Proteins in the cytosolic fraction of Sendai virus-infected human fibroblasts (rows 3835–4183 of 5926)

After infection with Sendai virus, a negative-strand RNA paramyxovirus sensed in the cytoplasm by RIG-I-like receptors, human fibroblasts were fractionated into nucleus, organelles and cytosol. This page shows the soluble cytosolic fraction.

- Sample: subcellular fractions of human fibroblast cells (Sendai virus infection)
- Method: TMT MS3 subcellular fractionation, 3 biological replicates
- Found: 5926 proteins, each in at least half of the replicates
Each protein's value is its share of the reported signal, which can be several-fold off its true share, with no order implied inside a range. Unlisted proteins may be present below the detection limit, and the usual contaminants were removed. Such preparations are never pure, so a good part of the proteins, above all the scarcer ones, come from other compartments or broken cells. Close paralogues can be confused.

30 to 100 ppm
Gene,Description,Known location
ABHD16A,Phosphatidylserine lipase ABHD16A,membrane
AFG1L,AFG1-like ATPase,mitochondrion
ANAPC10,Anaphase-promoting complex subunit 10,
ANXA3,Annexin A3,
AP4B1,AP-4 complex subunit beta-1,Golgi
AP5M1,AP-5 complex subunit mu-1,cytoplasm and cytosol
AP5Z1,AP-5 complex subunit zeta-1,cytoplasm and nucleus
APBB1,Amyloid beta precursor protein binding family B member 1,cell membrane and cytoplasm
ARHGAP28,Rho GTPase-activating protein 28,
ARID1B,AT-rich interactive domain-containing protein 1B,nucleus
ARID4B,AT-rich interactive domain-containing protein 4B,nucleus and cytoplasm
ARMC1,Armadillo repeat-containing protein 1,cytoplasm and mitochondrion
ARMCX1,Armadillo repeat-containing X-linked protein 1,mitochondrion
ASF1A,Histone chaperone ASF1A,nucleus and chromosome
ATP11B,Phospholipid-transporting ATPase IF,recycling endosome membrane and early endosome
ATP11C,Phospholipid-transporting ATPase IG,cell membrane and endoplasmic reticulum
ATP13A3,Polyamine-transporting ATPase 13A3,recycling endosome membrane and early endosome membrane
AURKB,Aurora kinase B,nucleus and chromosome
BAZ2A,Bromodomain adjacent to zinc finger domain protein 2A,nucleus and nucleolus
BLOC1S4,Biogenesis of lysosome-related organelles complex 1 subunit 4,cytoplasm
BLOC1S6,Biogenesis of lysosome-related organelles complex 1 subunit 6,cytoplasm and membrane
BUD31,Protein BUD31 homolog,nucleus
C1R,Complement C1r subcomponent,secreted and cell surface
CDK9,Cyclin-dependent kinase 9,nucleus and cytoplasm
CDR2,Cerebellar degeneration-related protein 2,
CENPH,Centromere protein H,nucleus and chromosome
CHD8,Chromodomain-helicase-DNA-binding protein 8,nucleus
CHP1,Calcineurin B homologous protein 1,nucleus and cytoplasm
CHRAC1,Chromatin accessibility complex protein 1,nucleus
CINP,Cyclin-dependent kinase 2-interacting protein,nucleus
CLP1,Polyribonucleotide 5'-hydroxyl-kinase Clp1,nucleus
CLPTM1,Putative lipid scramblase CLPTM1,membrane
COIL,Coilin,nucleus and cajal body
COL4A2,Collagen alpha-2(IV) chain,secreted and extracellular space
CPT1A,"Carnitine O-palmitoyltransferase 1, liver isoform",mitochondrion
DAGLB,Diacylglycerol lipase-beta,cell membrane
DCAF13,DDB1- and CUL4-associated factor 13,nucleus and nucleolus
DCAF16,DDB1- and CUL4-associated factor 16,nucleus
DDX60L,Probable ATP-dependent RNA helicase DDX60-like,
DENND5B,DENN domain-containing protein 5B,membrane
DGKZ,Diacylglycerol kinase zeta,nucleus and cytoplasm
DNAJC17,DnaJ homolog subfamily C member 17,cytoplasm and nucleus
EDEM3,ER degradation-enhancing alpha-mannosidase-like protein 3,endoplasmic reticulum
EED,Polycomb protein EED,nucleus and chromosome
EIPR1,EARP and GARP complex-interacting protein 1,Golgi
ELL,RNA polymerase II elongation factor ELL,nucleus and cajal body
ENY2,Transcription and mRNA export factor ENY2,nucleus and nucleoplasm
EPN2,Epsin-2,cytoplasm and cytoplasmic vesicle
EXOSC5,Exosome complex component RRP46,nucleus and nucleolus
EZH2,Histone-lysine N-methyltransferase EZH2,nucleus
FAM83D,Protein FAM83D,cytoplasm and cytoskeleton
FANCD2,Fanconi anemia group D2 protein,nucleus
FER,Tyrosine-protein kinase Fer,cytoplasm and cytoskeleton
FKBP2,Peptidyl-prolyl cis-trans isomerase FKBP2,endoplasmic reticulum
FOXP1,Forkhead box protein P1,nucleus
FRA10AC1,Protein FRA10AC1,nucleus
FRG1,Protein FRG1,nucleus and cajal body
GAA,Lysosomal alpha-glucosidase,lysosome
GABARAPL1,Gamma-aminobutyric acid receptor-associated protein-like 1,cytoplasmic vesicle and autophagosome
GALNT4,Polypeptide N-acetylgalactosaminyltransferase 4,Golgi
GALNT6,Polypeptide N-acetylgalactosaminyltransferase 6,Golgi
GATD1,Glutamine amidotransferase-like class 1 domain-containing protein 1,secreted and early endosome
GCDH,"Glutaryl-CoA dehydrogenase, mitochondrial",mitochondrion
GNA13,Guanine nucleotide-binding protein subunit alpha-13,cell membrane and melanosome
GOLM1,Golgi membrane protein 1,Golgi
HAUS5,HAUS augmin-like complex subunit 5,cytoplasm and cytoskeleton
HAUS8,HAUS augmin-like complex subunit 8,cytoplasm and cytoskeleton
HNRNPH2,Heterogeneous nuclear ribonucleoprotein H2,nucleus and nucleoplasm
IFT57,Intraflagellar transport protein 57 homolog,cell projection and cilium
IFT80,Intraflagellar transport protein 80 homolog,cytoplasm and cytoskeleton
IGFBP7,Insulin-like growth factor-binding protein 7,secreted
INPP4A,Inositol polyphosphate-4-phosphatase type I A,early endosome membrane and recycling endosome membrane
INPP5B,"Type II inositol 1,4,5-trisphosphate 5-phosphatase",cytoplasm and cytosol
INTS7,Integrator complex subunit 7,nucleus and chromosome
IPO13,Importin-13,cytoplasm and nucleus
IRF2BP2,Interferon regulatory factor 2-binding protein 2,cytoplasm and nucleus
ISCA2,"Iron-sulfur cluster assembly 2 homolog, mitochondrial",mitochondrion
ISOC1,Isochorismatase domain-containing protein 1,
ITGB5,Integrin beta-5,cell membrane
KBTBD4,Kelch repeat and BTB domain-containing protein 4,
KDM5A,Lysine-specific demethylase 5A,nucleus and nucleolus
KIAA0586,Protein TALPID3,cytoplasm and cytoskeleton
LRCH4,Leucine-rich repeat and calponin homology domain-containing protein 4,cell membrane
LSM3,U6 snRNA-associated Sm-like protein LSm3,nucleus
LYSMD2,LysM and putative peptidoglycan-binding domain-containing protein 2,
MAN2B2,Epididymis-specific alpha-mannosidase,secreted
MAPKBP1,Mitogen-activated protein kinase-binding protein 1,cytoplasm and nucleus
MARK3,MAP/microtubule affinity-regulating kinase 3,cell membrane and cell projection
MED14,Mediator of RNA polymerase II transcription subunit 14,nucleus
MGAT1,"Alpha-1,3-mannosyl-glycoprotein 2-beta-N-acetylglucosaminyltransferase",Golgi and cytoplasm
MIB2,E3 ubiquitin-protein ligase MIB2,cytoplasm and endosome
MMP2,72 kDa type IV collagenase,secreted and extracellular space
MPHOSPH6,M-phase phosphoprotein 6,nucleus and nucleolus
MRPL28,Large ribosomal subunit protein bL28m,mitochondrion
MRPL9,Large ribosomal subunit protein bL9m,mitochondrion
MRPS31,Small ribosomal subunit protein mS31,mitochondrion
MRTFA,Myocardin-related transcription factor A,cytoplasm and nucleus
MTM1,Myotubularin,cytoplasm and cell membrane
MXRA7,Matrix-remodeling-associated protein 7,membrane
NAGA,Alpha-N-acetylgalactosaminidase,lysosome
NCBP2,Nuclear cap-binding protein subunit 2,nucleus and cytoplasm
NDUFA8,NADH dehydrogenase [ubiquinone] 1 alpha subcomplex subunit 8,mitochondrion
NELFCD,Negative elongation factor C/D,nucleus
NFYC,Nuclear transcription factor Y subunit gamma,nucleus
NIPSNAP1,Protein NipSnap homolog 1,mitochondrion
NKIRAS2,NF-kappa-B inhibitor-interacting Ras-like protein 2,cytoplasm
NOL8,Nucleolar protein 8,nucleus and nucleolus
NPC1,NPC intracellular cholesterol transporter 1,late endosome membrane and lysosome
NPEPL1,Probable aminopeptidase NPEPL1,
NT5DC3,5'-nucleotidase domain-containing protein 3,
OCIAD1,OCIA domain-containing protein 1,endosome
OGFRL1,Opioid growth factor receptor-like protein 1,
OSBPL10,Oxysterol-binding protein-related protein 10,cytoplasm and cytoskeleton
PAG1,Phosphoprotein associated with glycosphingolipid-enriched microdomains 1,cell membrane
PARP12,Protein mono-ADP-ribosyltransferase PARP12,nucleus and Golgi
PAXBP1,PAX3- and PAX7-binding protein 1,nucleus
PBXIP1,Pre-B-cell leukemia transcription factor-interacting protein 1,cytoplasm and cytoskeleton
PCBD1,Pterin-4-alpha-carbinolamine dehydratase,cytoplasm and nucleus
PCBP4,Poly(rC)-binding protein 4,cytoplasm
PI4K2B,Phosphatidylinositol 4-kinase type 2-beta,cytoplasm and cytosol
PIK3CD,"Phosphatidylinositol 4,5-bisphosphate 3-kinase catalytic subunit delta isoform",cytoplasm
PLAUR,Urokinase plasminogen activator surface receptor,cell membrane and cell projection
PLCD3,"1-phosphatidylinositol 4,5-bisphosphate phosphodiesterase delta-3",membrane and cytoplasm
POLE4,DNA polymerase epsilon subunit 4,nucleus
POLR2J,DNA-directed RNA polymerase II subunit RPB11-a,nucleus
POLR3F,DNA-directed RNA polymerase III subunit RPC6,nucleus
PRCP,Lysosomal Pro-X carboxypeptidase,lysosome
PRMT7,Protein arginine N-methyltransferase 7,cytoplasm and cytosol
PRPS1L1,Ribose-phosphate pyrophosphokinase 3,
PRR5L,Proline-rich protein 5-like,
PSMB9,Proteasome subunit beta type-9,cytoplasm and nucleus
PTGES2,Prostaglandin E synthase 2,Golgi and cytoplasm
PTPN2,Tyrosine-protein phosphatase non-receptor type 2,endoplasmic reticulum and nucleus
PYCR1,"Pyrroline-5-carboxylate reductase 1, mitochondrial",mitochondrion
PYM1,Partner of Y14 and mago,cytoplasm and nucleus
R3HDM1,R3H domain-containing protein 1,
RABL3,Rab-like protein 3,
RARS2,"Probable arginine--tRNA ligase, mitochondrial",mitochondrion
RBBP5,Retinoblastoma-binding protein 5,nucleus
RBM22,Pre-mRNA-splicing factor RBM22,nucleus and cytoplasm
RBPJ,Recombining binding protein suppressor of hairless,nucleus and cytoplasm
RCAN1,Calcipressin-1,
RER1,Protein RER1,Golgi
RNASEH2B,Ribonuclease H2 subunit B,nucleus
SARS2,"Serine--tRNA ligase, mitochondrial",mitochondrion
SCCPDH,Saccharopine dehydrogenase-like oxidoreductase,
SDF2L1,Stromal cell-derived factor 2-like protein 1,endoplasmic reticulum
SFXN3,Sideroflexin-3,mitochondrion
SGIP1,SH3-containing GRB2-like protein 3-interacting protein 1,membrane and clathrin-coated pit
SKP2,S-phase kinase-associated protein 2,cytoplasm and nucleus
SLC25A31,ADP/ATP translocase 4,mitochondrion and membrane
SLC27A4,Long-chain fatty acid transport protein 4,endoplasmic reticulum
SLC7A6OS,Probable RNA polymerase II nuclear localization protein SLC7A6OS,cytoplasm and nucleus
SMG5,Nonsense-mediated mRNA decay factor SMG5,cytoplasm and nucleus
SMPD4,Sphingomyelin phosphodiesterase 4,endoplasmic reticulum and Golgi
SNX25,Sorting nexin-25,endosome membrane
SNX33,Sorting nexin-33,cytoplasm and cytosol
SPG21,Maspardin,cytoplasm and cytosol
SPHK1,Sphingosine kinase 1,cytoplasm and nucleus
SRSF6,Serine/arginine-rich splicing factor 6,nucleus
ST7,Suppressor of tumorigenicity 7 protein,membrane
STK17A,Serine/threonine-protein kinase 17A,nucleus
STK38L,Serine/threonine-protein kinase 38-like,cytoplasm and cytoskeleton
STX18,Syntaxin-18,endoplasmic reticulum and Golgi
SUGP1,SURP and G-patch domain-containing protein 1,nucleus
TADA3,Transcriptional adapter 3,nucleus
TAF1,Transcription initiation factor TFIID subunit 1,nucleus
TAP1,Antigen peptide transporter 1,endoplasmic reticulum
TAP2,Antigen peptide transporter 2,endoplasmic reticulum
TCEA3,Transcription elongation factor A protein 3,nucleus
TFB2M,"Dimethyladenosine transferase 2, mitochondrial",mitochondrion
TMEM87A,Transmembrane protein 87A,cell membrane and Golgi
TMX1,Thioredoxin-related transmembrane protein 1,endoplasmic reticulum and mitochondrion
TOR4A,Torsin-4A,membrane
TOX4,TOX high mobility group box family member 4,nucleus and chromosome
TPST1,Protein-tyrosine sulfotransferase 1,Golgi
TRAF6,TNF receptor-associated factor 6,cytoplasm and cell cortex
TRIM22,E3 ubiquitin-protein ligase TRIM22,cytoplasm and nucleus
TRIM24,Transcription intermediary factor 1-alpha,nucleus and cytoplasm
TRMT10A,tRNA methyltransferase 10 homolog A,nucleus and nucleolus
TRNAU1AP,tRNA selenocysteine 1-associated protein 1,nucleus and cytoplasm
TXNRD2,"Thioredoxin reductase 2, mitochondrial",mitochondrion
UNK,RING finger protein unkempt homolog,cytoplasm
USP1,Ubiquitin carboxyl-terminal hydrolase 1,nucleus
VRK2,Serine/threonine-protein kinase VRK2,cytoplasm and endoplasmic reticulum
WDR5,WD repeat-containing protein 5,nucleus
WDR59,GATOR2 complex protein WDR59,lysosome
YY1,Transcriptional repressor protein YY1,nucleus
ZBTB8OS,Protein archease,
ZFHX3,Zinc finger homeobox protein 3,nucleus and cytoplasm
ZHX3,Zinc fingers and homeoboxes protein 3,nucleus
ZNF451,E3 SUMO-protein ligase ZNF451,nucleus and pml body
ZNF644,Zinc finger protein 644,nucleus

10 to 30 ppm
Symbol,Name,Matched species,Known location
ABLIM3,Actin-binding LIM protein 3,Homo sapiens,cytoplasm
ACADS,"Short-chain specific acyl-CoA dehydrogenase, mitochondrial",Homo sapiens,mitochondrion
ACSL1,Long-chain-fatty-acid--CoA ligase 1,Homo sapiens,mitochondrion and peroxisome
ACTR8,Actin-related protein 8,Homo sapiens,nucleus and chromosome
ADAT1,tRNA-specific adenosine deaminase 1,Homo sapiens,
AGAP3,"Arf-GAP with GTPase, ANK repeat and PH domain-containing protein 3",Homo sapiens,cytoplasm
ANAPC16,Anaphase-promoting complex subunit 16,Homo sapiens,cytoplasm and nucleus
ANKS3,Ankyrin repeat and SAM domain-containing protein 3,Homo sapiens,cell projection and cilium
APBA2,Amyloid-beta A4 precursor protein-binding family A member 2,Homo sapiens,
ARID5B,AT-rich interactive domain-containing protein 5B,Homo sapiens,nucleus
ARMCX2,Armadillo repeat-containing X-linked protein 2,Homo sapiens,mitochondrion
ATN1,Atrophin-1,Homo sapiens,nucleus and cytoplasm
ATP5MF,"ATP synthase F(0) complex subunit f, mitochondrial",Homo sapiens,mitochondrion
B4GALT4,"Beta-1,4-galactosyltransferase 4",Homo sapiens,Golgi and secreted
BBX,HMG box transcription factor BBX,Homo sapiens,nucleus
CAPN5,Calpain-5,Homo sapiens,
CASKIN2,Caskin-2,Homo sapiens,cytoplasm
CDK19,Cyclin-dependent kinase 19,Homo sapiens,cytoplasm and perinuclear region
CEMIP2,Cell surface hyaluronidase CEMIP2,Homo sapiens,cell membrane
CHD1L,Chromodomain-helicase-DNA-binding protein 1-like,Homo sapiens,nucleus and chromosome
CIAO3,Cytosolic iron-sulfur assembly component 3,Homo sapiens,
CLPTM1L,Lipid scramblase CLPTM1L,Homo sapiens,endoplasmic reticulum
CNOT7,CCR4-NOT transcription complex subunit 7,Homo sapiens,nucleus and cytoplasm
COA7,Cytochrome c oxidase assembly factor 7,Homo sapiens,mitochondrion
COL2A1,Collagen alpha-1(II) chain,Homo sapiens,secreted and extracellular space
COMMD2,COMM domain-containing protein 2,Homo sapiens,cytoplasm
CPEB2,Cytoplasmic polyadenylation element-binding protein 2,Homo sapiens,cytoplasm
CREB3L1,Cyclic AMP-responsive element-binding protein 3-like protein 1,Homo sapiens,endoplasmic reticulum and nucleus
CREB3L2,Cyclic AMP-responsive element-binding protein 3-like protein 2,Homo sapiens,endoplasmic reticulum and nucleus
CRELD2,Protein disulfide isomerase CRELD2,Homo sapiens,endoplasmic reticulum
CRTC2,CREB-regulated transcription coactivator 2,Homo sapiens,cytoplasm and nucleus
DDX51,ATP-dependent RNA helicase DDX51,Homo sapiens,nucleus and nucleolus
DHRS7,Dehydrogenase/reductase SDR family member 7,Homo sapiens,endoplasmic reticulum
DHX33,ATP-dependent RNA helicase DHX33,Homo sapiens,nucleus and nucleolus
DIP2C,Disco-interacting protein 2 homolog C,Homo sapiens,
DLG3,Disks large homolog 3,Homo sapiens,
DMAP1,DNA methyltransferase 1-associated protein 1,Homo sapiens,nucleus and cytoplasm
DNAJB2,DnaJ homolog subfamily B member 2,Homo sapiens,cytoplasm and nucleus
DPY19L4,Probable C-mannosyltransferase DPY19L4,Homo sapiens,membrane
ELP5,Elongator complex protein 5,Homo sapiens,nucleus and cytoplasm
ERCC4,DNA repair endonuclease XPF,Homo sapiens,nucleus and chromosome
ERCC5,DNA excision repair protein ERCC-5,Homo sapiens,nucleus and chromosome
EXOSC3,Exosome complex component RRP40,Homo sapiens,cytoplasm and nucleus
FABP4,"Fatty acid-binding protein, adipocyte",Homo sapiens,cytoplasm and nucleus
FAM193A,Protein FAM193A,Homo sapiens,
FDFT1,Squalene synthase,Homo sapiens,endoplasmic reticulum
FKBP14,Peptidyl-prolyl cis-trans isomerase FKBP14,Homo sapiens,endoplasmic reticulum
FKBPL,FK506-binding protein-like,Homo sapiens,
FUT11,GDP-fucose protein O-fucosyltransferase 4,Homo sapiens,endoplasmic reticulum
GBP4,Guanylate-binding protein 4,Homo sapiens,Golgi and cytoplasm
GGA3,ADP-ribosylation factor-binding protein GGA3,Homo sapiens,Golgi and endosome membrane
GPAA1,GPI-anchor transamidase component GPAA1,Homo sapiens,endoplasmic reticulum
HDAC4,Histone deacetylase 4,Homo sapiens,nucleus and cytoplasm
HINT3,Adenosine 5'-monophosphoramidase HINT3,Homo sapiens,cytoplasm and nucleus
HMGCL,"Hydroxymethylglutaryl-CoA lyase, mitochondrial",Homo sapiens,mitochondrion and peroxisome
IFT172,Intraflagellar transport protein 172 homolog,Homo sapiens,cell projection and cilium
IGFBP3,Insulin-like growth factor-binding protein 3,Homo sapiens,secreted and nucleus
ISYNA1,Inositol-3-phosphate synthase 1,Homo sapiens,cytoplasm
KDM5C,Lysine-specific demethylase 5C,Homo sapiens,nucleus
KIRREL1,Kin of IRRE-like protein 1,Homo sapiens,cell membrane
L,RNA-directed RNA polymerase L,Sendai virus,virion and host cytoplasm
LEO1,RNA polymerase-associated protein LEO1,Homo sapiens,nucleus
LOX,Protein-lysine 6-oxidase,Homo sapiens,secreted and extracellular space
LRP1B,Low-density lipoprotein receptor-related protein 1B,Homo sapiens,membrane
LRRC8A,Volume-regulated anion channel subunit LRRC8A,Homo sapiens,cell membrane and lysosome
MAEA,E3 ubiquitin-protein transferase MAEA,Homo sapiens,cytoplasm and nucleus
MAGI1,"Membrane-associated guanylate kinase, WW and PDZ domain-containing protein 1",Homo sapiens,cell junction and tight junction
MAGI3,"Membrane-associated guanylate kinase, WW and PDZ domain-containing protein 3",Homo sapiens,cell membrane and cell junction
MED1,Mediator of RNA polymerase II transcription subunit 1,Homo sapiens,nucleus
METTL5,rRNA N(6)-adenosine-methyltransferase METTL5,Homo sapiens,nucleus and presynapse
MLPH,Melanophilin,Homo sapiens,cytoplasm
MOSPD2,Motile sperm domain-containing protein 2,Homo sapiens,endoplasmic reticulum
MPHOSPH8,M-phase phosphoprotein 8,Homo sapiens,nucleus and chromosome
MRPL14,Large ribosomal subunit protein uL14m,Homo sapiens,mitochondrion
MRPL41,Large ribosomal subunit protein mL41,Homo sapiens,mitochondrion
MRPL45,Large ribosomal subunit protein mL45,Homo sapiens,mitochondrion
MRPS18B,Small ribosomal subunit protein mS40,Homo sapiens,mitochondrion
MRPS9,Small ribosomal subunit protein uS9m,Homo sapiens,mitochondrion
MTX3,Metaxin-3,Homo sapiens,mitochondrion
MZT2A,Mitotic-spindle organizing protein 2A,Homo sapiens,cytoplasm and cytoskeleton
NAF1,H/ACA ribonucleoprotein complex non-core subunit NAF1,Homo sapiens,cytoplasm and nucleus
NBEAL1,Neurobeachin-like protein 1,Homo sapiens,
NDC1,Nucleoporin NDC1,Homo sapiens,nucleus and nuclear pore complex
NDUFV3,"NADH dehydrogenase [ubiquinone] flavoprotein 3, mitochondrial",Homo sapiens,mitochondrion
NFKBIE,NF-kappa-B inhibitor epsilon,Homo sapiens,cytoplasm
NLE1,Notchless protein homolog 1,Homo sapiens,nucleus and nucleolus
NMRAL1,NmrA-like family domain-containing protein 1,Homo sapiens,cytoplasm and perinuclear region
NOCT,Nocturnin,Homo sapiens,cytoplasm and nucleus
PACSIN3,Protein kinase C and casein kinase substrate in neurons protein 3,Homo sapiens,cytoplasm and cell membrane
PCGF2,Polycomb group RING finger protein 2,Homo sapiens,nucleus
PDZD11,PDZ domain-containing protein 11,Homo sapiens,secreted and cytoplasm
PGRMC1,Membrane-associated progesterone receptor component 1,Homo sapiens,microsome membrane and smooth endoplasmic reticulum membrane
PHKG2,"Phosphorylase b kinase gamma catalytic chain, liver/testis isoform",Homo sapiens,
PHLDA2,Pleckstrin homology-like domain family A member 2,Homo sapiens,cytoplasm and membrane
PHLDA3,Pleckstrin homology-like domain family A member 3,Homo sapiens,cytoplasm and membrane
PIGG,"GPI ethanolamine phosphate transferase 2, catalytic subunit",Homo sapiens,endoplasmic reticulum
PIGS,GPI-anchor transamidase component PIGS,Homo sapiens,endoplasmic reticulum
POLR3E,DNA-directed RNA polymerase III subunit RPC5,Homo sapiens,nucleus
POMK,Protein O-mannose kinase,Homo sapiens,endoplasmic reticulum
PRORP,Mitochondrial ribonuclease P catalytic subunit,Homo sapiens,mitochondrion
PRRX2,Paired mesoderm homeobox protein 2,Homo sapiens,nucleus
PTER,N-acetyltaurine hydrolase,Homo sapiens,cytoplasm and cytosol
PTPRG,Receptor-type tyrosine-protein phosphatase gamma,Homo sapiens,membrane
PTPRS,Receptor-type tyrosine-protein phosphatase S,Homo sapiens,cell membrane and cell projection
RAD54L2,Helicase ARIP4,Homo sapiens,nucleus
RALBP1,RalA-binding protein 1,Homo sapiens,cell membrane and cytoplasm
RBMS1,"RNA-binding motif, single-stranded-interacting protein 1",Homo sapiens,nucleus
RC3H1,Roquin-1,Homo sapiens,cytoplasm and p-body
RDH11,Retinol dehydrogenase 11,Homo sapiens,endoplasmic reticulum
RINT1,RAD50-interacting protein 1,Homo sapiens,cytoplasm and endoplasmic reticulum
RMND5A,E3 ubiquitin-protein transferase RMND5A,Homo sapiens,nucleus and nucleoplasm
RNF115,E3 ubiquitin-protein ligase RNF115,Homo sapiens,cytoplasm and nucleus
ROBO1,Roundabout homolog 1,Homo sapiens,cell membrane and cell projection
RPP38,Ribonuclease P protein subunit p38,Homo sapiens,nucleus and nucleolus
RPP40,Ribonuclease P protein subunit p40,Homo sapiens,nucleus and nucleolus
RPRD1A,Regulation of nuclear pre-mRNA domain-containing protein 1A,Homo sapiens,nucleus
S100A16,Protein S100-A16,Homo sapiens,nucleus and nucleolus
SCAMP3,Secretory carrier-associated membrane protein 3,Homo sapiens,membrane
SCARF2,Scavenger receptor class F member 2,Homo sapiens,membrane
SDE2,Splicing regulator SDE2,Homo sapiens,nucleus and cytoplasm
SEMA3D,Semaphorin-3D,Homo sapiens,secreted
SERGEF,Secretion-regulating guanine nucleotide exchange factor,Homo sapiens,cytoplasm and nucleus
SHROOM1,Protein Shroom1,Homo sapiens,cytoplasm and cytoskeleton
SLC25A6,ADP/ATP translocase 3,Homo sapiens,mitochondrion and membrane
SLIRP,"SRA stem-loop-interacting RNA-binding protein, mitochondrial",Homo sapiens,mitochondrion and nucleus
SMARCA2,SWI/SNF-related matrix-associated actin-dependent regulator of chromatin subfamily A member 2,Homo sapiens,nucleus
SMC6,Structural maintenance of chromosomes protein 6,Homo sapiens,nucleus and chromosome
SNUPN,Snurportin-1,Homo sapiens,nucleus and cytoplasm
SNX15,Sorting nexin-15,Homo sapiens,cytoplasm and membrane
SRFBP1,Serum response factor-binding protein 1,Homo sapiens,cytoplasm and perinuclear region
STEEP1,STING ER exit protein,Homo sapiens,cytoplasm and endoplasmic reticulum
STING1,Stimulator of interferon genes protein,Homo sapiens,endoplasmic reticulum and cytoplasm
SUMF1,Formylglycine-generating enzyme,Homo sapiens,endoplasmic reticulum
SUMO1,Small ubiquitin-related modifier 1,Homo sapiens,nucleus and cytoplasm
TBCK,TBC domain-containing protein kinase-like protein,Homo sapiens,cytoplasm and cytoskeleton
TMX2,Thioredoxin-related transmembrane protein 2,Homo sapiens,endoplasmic reticulum and mitochondrion
TNFAIP1,BTB/POZ domain-containing adapter for CUL3-mediated RhoA degradation protein 2,Homo sapiens,cytoplasm and nucleus
TNRC6C,Trinucleotide repeat-containing gene 6C protein,Homo sapiens,
TOM1L1,TOM1-like protein 1,Homo sapiens,Golgi and endosome membrane
TOP3A,DNA topoisomerase 3-alpha,Homo sapiens,mitochondrion
TPD52,Tumor protein D52,Homo sapiens,
TPST2,Protein-tyrosine sulfotransferase 2,Homo sapiens,Golgi
TRIM65,E3 ubiquitin-protein ligase TRIM65,Homo sapiens,cytoplasm
TRPA1,Transient receptor potential cation channel subfamily A member 1,Homo sapiens,cell membrane
TSFM,"Elongation factor Ts, mitochondrial",Homo sapiens,mitochondrion
TST,Thiosulfate sulfurtransferase,Homo sapiens,mitochondrion
TTC17,Tetratricopeptide repeat protein 17,Homo sapiens,cytoplasm and cell membrane
WARS2,"Tryptophan--tRNA ligase, mitochondrial",Homo sapiens,mitochondrion
XYLT1,Xylosyltransferase 1,Homo sapiens,Golgi and secreted
YPEL5,Protein yippee-like 5,Homo sapiens,nucleus and cytoplasm
YRDC,Threonylcarbamoyl-AMP synthase,Homo sapiens,cytoplasm and mitochondrion
ZBTB11,Zinc finger and BTB domain-containing protein 11,Homo sapiens,nucleus and nucleolus
ZDHHC5,Palmitoyltransferase ZDHHC5,Homo sapiens,cell membrane and synapse
ZGPAT,Zinc finger CCCH-type with G patch domain-containing protein,Homo sapiens,nucleus
ZMYM1,Zinc finger MYM-type protein 1,Homo sapiens,nucleus
ZMYM3,Zinc finger MYM-type protein 3,Homo sapiens,nucleus